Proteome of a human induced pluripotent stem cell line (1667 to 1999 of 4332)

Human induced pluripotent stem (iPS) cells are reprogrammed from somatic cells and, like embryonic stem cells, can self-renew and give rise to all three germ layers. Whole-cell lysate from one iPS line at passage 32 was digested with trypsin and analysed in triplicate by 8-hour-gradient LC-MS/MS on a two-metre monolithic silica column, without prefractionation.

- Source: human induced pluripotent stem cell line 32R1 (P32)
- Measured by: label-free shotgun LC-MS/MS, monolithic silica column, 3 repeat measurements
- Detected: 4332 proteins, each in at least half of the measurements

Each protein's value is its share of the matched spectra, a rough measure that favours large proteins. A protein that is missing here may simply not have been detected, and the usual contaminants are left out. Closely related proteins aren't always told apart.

Actin-related protein 2/3 complex subunit 1B (ARPC1B): 140 ppm; Acidic leucine-rich nuclear phosphoprotein 32 family member B (ANP32B): 140 ppm; U6 snRNA-associated Sm-like protein LSm2 (LSM2): 140 ppm; Armadillo repeat-containing X-linked protein 2 (ARMCX2): 140 ppm; Ubiquitin conjugation factor E4 B (UBE4B): 140 ppm; Nucleoporin Nup37 (NUP37): 140 ppm; Periodic tryptophan protein 2 homolog (PWP2): 140 ppm; Ubiquilin-4 (UBQLN4): 140 ppm; Centromere protein F (CENPF): 140 ppm; Pyrroline-5-carboxylate reductase 2 (PYCR2): 140 ppm; General transcription factor IIF subunit 2 (GTF2F2): 140 ppm; KH domain-containing RNA-binding protein QKI (QKI): 140 ppm; Secreted frizzled-related protein 1 (SFRP1): 140 ppm; Glutamate-rich WD repeat-containing protein 1 (GRWD1): 140 ppm.
60S ribosomal export protein NMD3 (NMD3): 140 ppm; Transmembrane protein 214 (TMEM214): 140 ppm; RNA polymerase II-associated protein 3 (RPAP3): 140 ppm; Cytochrome c oxidase subunit NDUFA4 (NDUFA4): 140 ppm; Arfaptin-1 (ARFIP1): 140 ppm; N(6)-adenosine-methyltransferase catalytic subunit METTL3 (METTL3): 140 ppm; Epsin-1 (EPN1): 140 ppm; Glutaryl-CoA dehydrogenase, mitochondrial (GCDH): 140 ppm; Gamma-glutamylcyclotransferase (GGCT): 140 ppm; Protein canopy homolog 2 (CNPY2): 140 ppm; Inverted formin-2 (INF2): 140 ppm; Set1/Ash2 histone methyltransferase complex subunit ASH2 (ASH2L): 140 ppm; Serine/threonine-protein kinase MRCK beta (CDC42BPB): 140 ppm; Golgi phosphoprotein 3 (GOLPH3): 140 ppm.
Protein farnesyltransferase/geranylgeranyltransferase type-1 subunit alpha (FNTA): 140 ppm; Ensconsin (MAP7): 140 ppm; Tyrosine--tRNA ligase, mitochondrial (YARS2): 140 ppm; Ribosomal RNA small subunit methyltransferase NEP1 (EMG1): 140 ppm; Carboxypeptidase D (CPD): 140 ppm; BolA-like protein 2 (BOLA2): 140 ppm; Serine/arginine-rich splicing factor 11 (SRSF11): 140 ppm; Zinc finger CCCH domain-containing protein 14 (ZC3H14): 140 ppm; Ribosome production factor 2 homolog (RPF2): 140 ppm; Remodeling and spacing factor 1 (RSF1): 140 ppm; Oxaloacetate tautomerase FAHD2A, mitochondrial (FAHD2A): 140 ppm; U3 small nucleolar RNA-associated protein 6 homolog (UTP6): 140 ppm; Equilibrative nucleoside transporter 1 (SLC29A1): 140 ppm; PITH domain-containing protein 1 (PITHD1): 140 ppm.
V-type proton ATPase subunit C 1 (ATP6V1C1): 140 ppm; Mitochondrial import inner membrane translocase subunit Tim13 (TIMM13): 140 ppm; Tropomyosin alpha-3 chain (TPM3): 140 ppm; Cytochrome c1, heme protein, mitochondrial (CYC1): 140 ppm; Transportin-2 (TNPO2): 140 ppm; Clathrin light chain A (CLTA): 140 ppm; TATA-binding protein-associated factor 172 (BTAF1): 140 ppm; DNA mismatch repair protein Msh3 (MSH3): 140 ppm; Regulator of nonsense transcripts 3B (UPF3B): 140 ppm; Metastasis-associated protein MTA2 (MTA2): 140 ppm; Protein TFG (TFG): 140 ppm; Large ribosomal subunit protein mL41 (MRPL41): 140 ppm; Zinc finger CCHC domain-containing protein 3 (ZCCHC3): 140 ppm; Adenylate kinase 4, mitochondrial (AK4): 140 ppm.
AP-1 complex subunit mu-2 (AP1M2): 140 ppm; Signal recognition particle receptor subunit beta (SRPRB): 140 ppm; ADP/ATP translocase 3 (SLC25A6): 140 ppm; F-box-like/WD repeat-containing protein TBL1XR1 (TBL1XR1): 140 ppm; mRNA export factor RAE1 (RAE1): 140 ppm; Phosphatidylinositol 4-phosphate 3-kinase C2 domain-containing subunit alpha (PIK3C2A): 140 ppm; Signal recognition particle receptor subunit alpha (SRPRA): 140 ppm; Histone H1.10 (H1-10): 140 ppm; Methyl-CpG-binding domain protein 3 (MBD3): 140 ppm; Exosome complex component RRP40 (EXOSC3): 140 ppm; Huntingtin (HTT): 140 ppm; Probable cytosolic iron-sulfur protein assembly protein CIAO1 (CIAO1): 140 ppm; Protein phosphatase 1 regulatory subunit 14B (PPP1R14B): 140 ppm; Endoplasmic reticulum aminopeptidase 1 (ERAP1): 140 ppm.
tRNA (guanine(26)-N(2))-dimethyltransferase (TRMT1): 140 ppm; Retinol dehydrogenase 11 (RDH11): 140 ppm; Leucine--tRNA ligase, mitochondrial (LARS2): 130 ppm; Histone H1.1 (H1-1): 130 ppm; 7-dehydrocholesterol reductase (DHCR7): 130 ppm; Zinc finger protein 281 (ZNF281): 130 ppm; Haloacid dehalogenase-like hydrolase domain-containing 5 (HDHD5): 130 ppm; Something about silencing protein 10 (UTP3): 130 ppm; FAD synthase (FLAD1): 130 ppm; Glutamine and serine-rich protein 1 (QSER1): 130 ppm; Nucleoporin SEH1 (SEH1L): 130 ppm; Gamma-glutamyl hydrolase (GGH): 130 ppm; Serine/threonine-protein kinase DCLK1 (DCLK1): 130 ppm; Protein unc-45 homolog A (UNC45A): 130 ppm.
3-hydroxyisobutyryl-CoA hydrolase, mitochondrial (HIBCH): 130 ppm; Cytoplasmic dynein 1 light intermediate chain 2 (DYNC1LI2): 130 ppm; Pseudouridine-5'-phosphatase (PUDP): 130 ppm; Exosome complex component RRP42 (EXOSC7): 130 ppm; Polyadenylate-binding protein-interacting protein 1 (PAIP1): 130 ppm; Exosome complex component RRP4 (EXOSC2): 130 ppm; Annexin A11 (ANXA11): 130 ppm; FAS-associated factor 2 (FAF2): 130 ppm; Isovaleryl-CoA dehydrogenase, mitochondrial (IVD): 130 ppm; Unconventional myosin-Ic (MYO1C): 130 ppm; Protein PRRC1 (PRRC1): 130 ppm; Transcriptional repressor p66-alpha (GATAD2A): 130 ppm; Superkiller complex protein 3 (SKIC3): 130 ppm; DNA primase small subunit (PRIM1): 130 ppm.
L-aminoadipate-semialdehyde dehydrogenase-phosphopantetheinyl transferase (AASDHPPT): 130 ppm; DNA-directed RNA polymerases I and III subunit RPAC1 (POLR1C): 130 ppm; Ribosomal protein eS27-like (RPS27L): 130 ppm; Protein canopy homolog 3 (CNPY3): 130 ppm; ATP synthase peripheral stalk subunit F6, mitochondrial (ATP5PF): 130 ppm; Polymerase delta-interacting protein 2 (POLDIP2): 130 ppm; U6 snRNA-associated Sm-like protein LSm7 (LSM7): 130 ppm; COP9 signalosome complex subunit 5 (COPS5): 130 ppm; AT-rich interactive domain-containing protein 3A (ARID3A): 130 ppm; Large ribosomal subunit protein eL34 (RPL34): 130 ppm; H/ACA ribonucleoprotein complex subunit 1 (GAR1): 130 ppm; Vesicle-fusing ATPase (NSF): 130 ppm; Exosome complex component RRP45 (EXOSC9): 130 ppm; Ganglioside GM2 activator (GM2A): 130 ppm.
Ankycorbin (RAI14): 130 ppm; Paxillin (PXN): 130 ppm; Thimet oligopeptidase (THOP1): 130 ppm; ADP-ribosylation factor-binding protein GGA2 (GGA2): 130 ppm; Sortilin-related receptor (SORL1): 130 ppm; Ribose-phosphate pyrophosphokinase 2 (PRPS2): 130 ppm; Vacuolar protein sorting-associated protein VTA1 homolog (VTA1): 130 ppm; Bifunctional methylenetetrahydrofolate dehydrogenase/cyclohydrolase, mitochondrial (MTHFD2): 130 ppm; TELO2-interacting protein 1 homolog (TTI1): 130 ppm; Hydroxyacyl-coenzyme A dehydrogenase, mitochondrial (HADH): 130 ppm; Polynucleotide 5'-hydroxyl-kinase NOL9 (NOL9): 130 ppm; Probable ATP-dependent RNA helicase DDX56 (DDX56): 130 ppm; Elongation factor G, mitochondrial (GFM1): 130 ppm; Golgi-specific brefeldin A-resistance guanine nucleotide exchange factor 1 (GBF1): 130 ppm.
Cell division cycle protein 23 homolog (CDC23): 130 ppm; Lipoamide acyltransferase component of branched-chain alpha-keto acid dehydrogenase complex, mitochondrial (DBT): 130 ppm; Signal peptidase complex catalytic subunit SEC11A (SEC11A): 130 ppm; U3 small nucleolar ribonucleoprotein protein MPP10 (MPHOSPH10): 130 ppm; U3 small nucleolar RNA-associated protein 4 homolog (UTP4): 130 ppm; Protein CDV3 homolog (CDV3): 130 ppm; WASH complex subunit 4 (WASHC4): 130 ppm; Tyrosine-protein phosphatase non-receptor type 23 (PTPN23): 130 ppm; TATA-binding protein-associated factor 2N (TAF15): 130 ppm; YTH domain-containing family protein 2 (YTHDF2): 130 ppm; Thioredoxin domain-containing protein 17 (TXNDC17): 130 ppm; Ras-related protein Rab-10 (RAB10): 130 ppm; Profilin-2 (PFN2): 130 ppm; Arf-GAP domain and FG repeat-containing protein 1 (AGFG1): 130 ppm.
Kunitz-type protease inhibitor 1 (SPINT1): 130 ppm; Ubiquitin-like domain-containing CTD phosphatase 1 (UBLCP1): 130 ppm; SR-related and CTD-associated factor 8 (SCAF8): 130 ppm; Pleiotropic regulator 1 (PLRG1): 130 ppm; Alanine--tRNA ligase, mitochondrial (AARS2): 130 ppm; Phosphoribosyl pyrophosphate synthase-associated protein 1 (PRPSAP1): 130 ppm; Proteasome inhibitor PI31 subunit (PSMF1): 130 ppm; YTH domain-containing family protein 3 (YTHDF3): 130 ppm; Caspase-3 (CASP3): 130 ppm; UV excision repair protein RAD23 homolog A (RAD23A): 130 ppm; Serine/threonine-protein phosphatase 2A 56 kDa regulatory subunit epsilon isoform (PPP2R5E): 130 ppm; Lysine-rich nucleolar protein 1 (KNOP1): 130 ppm; Alpha-endosulfine (ENSA): 130 ppm; Integrator complex assembly factor BRAT1 (BRAT1): 120 ppm.
N-alpha-acetyltransferase 10 (NAA10): 120 ppm; DNA primase large subunit (PRIM2): 120 ppm; Ubiquitin-conjugating enzyme E2 C (UBE2C): 120 ppm; SUN domain-containing protein 1 (SUN1): 120 ppm; RNA-binding protein 3 (RBM3): 120 ppm; DNA-directed RNA polymerase III subunit RPC1 (POLR3A): 120 ppm; Signal peptidase complex subunit 2 (SPCS2): 120 ppm; Non-histone chromosomal protein HMG-14 (HMGN1): 120 ppm; Spindlin-1 (SPIN1): 120 ppm; Chromosome alignment-maintaining phosphoprotein 1 (CHAMP1): 120 ppm; DNA-directed RNA polymerase I subunit RPA34 (POLR1G): 120 ppm; Beta-adducin (ADD2): 120 ppm; ER membrane protein complex subunit 2 (EMC2): 120 ppm; Putative protein FAM10A4 (ST13P4): 120 ppm.
Striatin-4 (STRN4): 120 ppm; NADH dehydrogenase [ubiquinone] 1 beta subcomplex subunit 9 (NDUFB9): 120 ppm; Activated RNA polymerase II transcriptional coactivator p15 (SUB1): 120 ppm; Golgi resident protein GCP60 (ACBD3): 120 ppm; Bromodomain-containing protein 3 (BRD3): 120 ppm; Endoplasmic reticulum transmembrane helix translocase (ATP13A1): 120 ppm; Eukaryotic translation initiation factor 3 subunit J (EIF3J): 120 ppm; Prostaglandin E synthase 2 (PTGES2): 120 ppm; Keratin, type II cytoskeletal 7 (KRT7): 120 ppm; Nucleoporin NDC1 (NDC1): 120 ppm; Programmed cell death protein 4 (PDCD4): 120 ppm; Microsomal glutathione S-transferase 1 (MGST1): 120 ppm; Isopentenyl-diphosphate Delta-isomerase 1 (IDI1): 120 ppm; Nucleolar protein 14 (NOP14): 120 ppm.
Ras-related protein R-Ras2 (RRAS2): 120 ppm; ATP synthase F(0) complex subunit e, mitochondrial (ATP5ME): 120 ppm; DNA repair protein XRCC1 (XRCC1): 120 ppm; Dolichyl-diphosphooligosaccharide--protein glycosyltransferase subunit STT3B (STT3B): 120 ppm; Cystatin-B (CSTB): 120 ppm; Partner of Y14 and mago (PYM1): 120 ppm; Glomulin (GLMN): 120 ppm; Probable JmjC domain-containing histone demethylation protein 2C (JMJD1C): 120 ppm; Elongin-A (ELOA): 120 ppm; Interferon regulatory factor 3 (IRF3): 120 ppm; DNA-directed RNA polymerases I, II, and III subunit RPABC1 (POLR2E): 120 ppm; Peptidyl-prolyl cis-trans isomerase FKBP2 (FKBP2): 120 ppm; Sodium bicarbonate cotransporter 3 (SLC4A7): 120 ppm; RNA-binding protein 27 (RBM27): 120 ppm.
Mitochondrial import receptor subunit TOM34 (TOMM34): 120 ppm; Striatin-3 (STRN3): 120 ppm; MOB kinase activator 1A (MOB1A): 120 ppm; Triokinase/FMN cyclase (TKFC): 120 ppm; Large ribosomal subunit protein mL39 (MRPL39): 120 ppm; Junctional adhesion molecule A (F11R): 120 ppm; Protein Dr1 (DR1): 120 ppm; Sperm-associated antigen 7 (SPAG7): 120 ppm; N-acylneuraminate cytidylyltransferase (CMAS): 120 ppm; PHD finger-like domain-containing protein 5A (PHF5A): 120 ppm; Grancalcin (GCA): 120 ppm; 14 kDa phosphohistidine phosphatase (PHPT1): 120 ppm; RNA-binding protein with multiple splicing 2 (RBPMS2): 120 ppm; Synaptosomal-associated protein 23 (SNAP23): 120 ppm.
28 kDa heat- and acid-stable phosphoprotein (PDAP1): 120 ppm; Ribonucleoside-diphosphate reductase subunit M2 (RRM2): 120 ppm; CAAX prenyl protease 1 homolog (ZMPSTE24): 120 ppm; Glycerol-3-phosphate phosphatase (PGP): 120 ppm; WD repeat and FYVE domain-containing protein 1 (WDFY1): 120 ppm; Syntaxin-binding protein 2 (STXBP2): 120 ppm; Small ubiquitin-related modifier 1 (SUMO1): 120 ppm; Beta-hexosaminidase subunit alpha (HEXA): 120 ppm; Protein LSM12 (LSM12): 120 ppm; Multifunctional methyltransferase subunit TRM112-like protein (TRMT112): 120 ppm; Protein MIX23 (MIX23): 120 ppm; Large ribosomal subunit protein eL29 (RPL29): 120 ppm; 2-iminobutanoate/2-iminopropanoate deaminase (RIDA): 120 ppm; Ras GTPase-activating-like protein IQGAP2 (IQGAP2): 120 ppm.
Sedoheptulokinase (SHPK): 120 ppm; U6 snRNA-associated Sm-like protein LSm6 (LSM6): 120 ppm; Porphobilinogen deaminase (HMBS): 120 ppm; Centromere protein V (CENPV): 120 ppm; 2-oxoisovalerate dehydrogenase subunit beta, mitochondrial (BCKDHB): 120 ppm; Oxysterol-binding protein 1 (OSBP): 120 ppm; ADP-ribosylation factor GTPase-activating protein 2 (ARFGAP2): 120 ppm; Probable ATP-dependent RNA helicase DDX10 (DDX10): 120 ppm; WASH complex subunit 2A (WASHC2A): 120 ppm; Ubiquitin-like protein NEDD8 (NEDD8): 120 ppm; Dual specificity mitogen-activated protein kinase kinase 2 (MAP2K2): 120 ppm; Protein LSM14 homolog A (LSM14A): 120 ppm; Nucleolar pre-ribosomal-associated protein 1 (URB1): 120 ppm; Nucleolysin TIAR (TIAL1): 120 ppm.
DnaJ homolog subfamily C member 11 (DNAJC11): 120 ppm; Aldehyde dehydrogenase family 16 member A1 (ALDH16A1): 120 ppm; Transcription initiation factor IIE subunit beta (GTF2E2): 120 ppm; Large ribosomal subunit protein eL42 (RPL36A): 120 ppm; Mitochondrial fission 1 protein (FIS1): 120 ppm; Calcium-binding protein 39 (CAB39): 120 ppm; Peptidyl-prolyl cis-trans isomerase H (PPIH): 120 ppm; Alpha-2-macroglobulin receptor-associated protein (LRPAP1): 120 ppm; U1 small nuclear ribonucleoprotein A (SNRPA): 120 ppm; Actin-histidine N-methyltransferase (SETD3): 120 ppm; Dual specificity protein kinase TTK (TTK): 120 ppm; Serine/threonine-protein phosphatase PGAM5, mitochondrial (PGAM5): 120 ppm; ADP-ribosylation factor-like protein 2 (ARL2): 120 ppm; DNA polymerase delta subunit 2 (POLD2): 120 ppm.
Sorting nexin-6 (SNX6): 120 ppm; Queuine tRNA-ribosyltransferase accessory subunit 2 (QTRT2): 120 ppm; Zinc finger protein 532 (ZNF532): 120 ppm; Omega-amidase NIT2 (NIT2): 120 ppm; Tyrosine-protein phosphatase non-receptor type 1 (PTPN1): 120 ppm; Thyroid receptor-interacting protein 6 (TRIP6): 120 ppm; Membrane-associated progesterone receptor component 2 (PGRMC2): 120 ppm; Protein 4.1 (EPB41): 120 ppm; Protein AATF (AATF): 120 ppm; Rab3 GTPase-activating protein catalytic subunit (RAB3GAP1): 120 ppm; Multifunctional procollagen lysine hydroxylase and glycosyltransferase LH3 (PLOD3): 120 ppm; Mitochondrial Rho GTPase 2 (RHOT2): 110 ppm; Atlastin-2 (ATL2): 110 ppm; Ran-binding protein 3 (RANBP3): 110 ppm.
V-type proton ATPase subunit d 1 (ATP6V0D1): 110 ppm; Activating transcription factor 7-interacting protein 1 (ATF7IP): 110 ppm; A-kinase anchor protein 8-like (AKAP8L): 110 ppm; Sphingosine-1-phosphate lyase 1 (SGPL1): 110 ppm; CD2-associated protein (CD2AP): 110 ppm; Cell division cycle-associated 7-like protein (CDCA7L): 110 ppm; Putative ATP-dependent RNA helicase DHX57 (DHX57): 110 ppm; V-type proton ATPase subunit H (ATP6V1H): 110 ppm; General transcription factor 3C polypeptide 5 (GTF3C5): 110 ppm; Serine/threonine-protein kinase mTOR (MTOR): 110 ppm; DDB1- and CUL4-associated factor 13 (DCAF13): 110 ppm; Mitochondrial import inner membrane translocase subunit Tim8 A (TIMM8A): 110 ppm; Basal cell adhesion molecule (BCAM): 110 ppm; Ubiquitin carboxyl-terminal hydrolase isozyme L5 (UCHL5): 110 ppm.
Parathymosin (PTMS): 110 ppm; Transmembrane 9 superfamily member 4 (TM9SF4): 110 ppm; Phosphomannomutase 2 (PMM2): 110 ppm; Tripeptidyl-peptidase 1 (TPP1): 110 ppm; Large ribosomal subunit protein uL10m (MRPL10): 110 ppm; Methylosome protein WDR77 (WDR77): 110 ppm; Inositol monophosphatase 1 (IMPA1): 110 ppm; Nardilysin (NRDC): 110 ppm; Myelin expression factor 2 (MYEF2): 110 ppm; N-alpha-acetyltransferase 25, NatB auxiliary subunit (NAA25): 110 ppm; Protein Jumonji (JARID2): 110 ppm; DCN1-like protein 5 (DCUN1D5): 110 ppm; Ubiquitin recognition factor in ER-associated degradation protein 1 (UFD1): 110 ppm; Sorting nexin-12 (SNX12): 110 ppm.
Protein MAK16 homolog (MAK16): 110 ppm; Cilia- and flagella-associated protein 20 (CFAP20): 110 ppm; Heterochromatin protein 1-binding protein 3 (HP1BP3): 110 ppm; Transcriptional regulator QRICH1 (QRICH1): 110 ppm; DnaJ homolog subfamily B member 11 (DNAJB11): 110 ppm; Disintegrin and metalloproteinase domain-containing protein 10 (ADAM10): 110 ppm; Heat shock factor-binding protein 1 (HSBP1): 110 ppm; Transcriptional repressor CTCF (CTCF): 110 ppm; BRCA2 and CDKN1A-interacting protein (BCCIP): 110 ppm; Telomere length regulation protein TEL2 homolog (TELO2): 110 ppm; Ras-related protein Rab-21 (RAB21): 110 ppm; Thiosulfate sulfurtransferase (TST): 110 ppm; PCI domain-containing protein 2 (PCID2): 110 ppm; Lysophosphatidylserine lipase ABHD12 (ABHD12): 110 ppm.
ATP-dependent clpX-like chaperone, mitochondrial (CLPX): 110 ppm; Histone-lysine N-methyltransferase EHMT1 (EHMT1): 110 ppm; Histone-lysine N-methyltransferase SETDB1 (SETDB1): 110 ppm; WASH complex subunit 5 (WASHC5): 110 ppm; Reticulon-3 (RTN3): 110 ppm; Suppressor of SWI4 1 homolog (PPAN): 110 ppm; Hepatocyte growth factor-regulated tyrosine kinase substrate (HGS): 110 ppm; U6 snRNA-associated Sm-like protein LSm3 (LSM3): 110 ppm; GDP-mannose 4,6 dehydratase (GMDS): 110 ppm; Golgi membrane protein 1 (GOLM1): 110 ppm; Tudor-interacting repair regulator protein (NUDT16L1): 110 ppm; Gamma-taxilin (TXLNG): 110 ppm; Protein FAM118B (FAM118B): 110 ppm; Scaffold attachment factor B2 (SAFB2): 110 ppm.
Nucleolar protein 10 (NOL10): 110 ppm; FAS-associated factor 1 (FAF1): 110 ppm; Flavin reductase (NADPH) (BLVRB): 110 ppm; Transformer-2 protein homolog alpha (TRA2A): 110 ppm; Rap1 GTPase-GDP dissociation stimulator 1 (RAP1GDS1): 110 ppm; Integrin alpha-6 (ITGA6): 110 ppm; Anillin (ANLN): 110 ppm; Pre-mRNA-processing factor 17 (CDC40): 110 ppm; Cullin-5 (CUL5): 110 ppm; Metaxin-1 (MTX1): 110 ppm; Protein kinase C and casein kinase substrate in neurons protein 2 (PACSIN2): 110 ppm.